Neurospora crassa NCU06199 – RNA binding protein Jsn1 [Q7SBC4]

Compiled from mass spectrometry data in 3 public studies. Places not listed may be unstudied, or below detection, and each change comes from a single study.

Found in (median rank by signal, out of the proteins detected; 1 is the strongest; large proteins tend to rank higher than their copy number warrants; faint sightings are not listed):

- cultured cells | no. 770 of 3200 (2 studies, 740 to 800)
- mycelium | no. 1200 of 3600 (1 study)
- conidia | no. 1200 of 3600 (1 study)